## Myeloid PTP1B knockout versus control mouse bone marrow-derived macrophages, both infected with Candida albicans

PTP1B (encoded by Ptpn1) is a tyrosine phosphatase that dampens several immune signalling pathways, including JAK–STAT signalling downstream of interferons. Macrophages were grown from the bone marrow of mice lacking PTP1B in myeloid cells and from floxed littermate-type controls. The knockout was made by LysM-Cre, which is knocked into the lysozyme (Lyz2) gene. Both sets of macrophages were infected with live Candida albicans yeast for 8 hours before lysis.

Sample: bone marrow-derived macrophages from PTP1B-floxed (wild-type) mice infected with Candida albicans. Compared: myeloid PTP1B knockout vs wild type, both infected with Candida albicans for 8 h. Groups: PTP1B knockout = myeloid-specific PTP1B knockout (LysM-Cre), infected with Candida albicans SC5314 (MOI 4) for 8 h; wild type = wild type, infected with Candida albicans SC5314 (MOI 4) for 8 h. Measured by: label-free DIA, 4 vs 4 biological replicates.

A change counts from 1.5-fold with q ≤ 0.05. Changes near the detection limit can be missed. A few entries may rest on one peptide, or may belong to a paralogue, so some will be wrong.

Of 9158 proteins tested, 3 were higher and 3 lower in “PTP1B knockout” than in “wild type”.

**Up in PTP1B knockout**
- Parp3: 2.7×, 4/4 agree, q=0.002
- Oasl1: 2.1×, 4/4 agree, q=0.04
- Pyhin1: 1.7×, 4/4 agree, q=0.04

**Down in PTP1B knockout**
- Ptpn1: 8.2×, 3/3 agree, q=0.0007
- Lyz2: 2.5×, 3/3 agree, q=0.03
- Tk1: 2×, 4/4 agree, q=0.02

Ptpn1 falls sharply in the knockout, confirming the deletion. Among the proteins that rise, Oasl1 and Pyhin1 are interferon-inducible antiviral and innate-sensing proteins, while Parp3 is a DNA-repair ADP-ribosyltransferase. The drop in lysozyme C-2 (Lyz2) is expected from the LysM-Cre allele itself, which disrupts one Lyz2 copy, and should not be attributed to loss of PTP1B.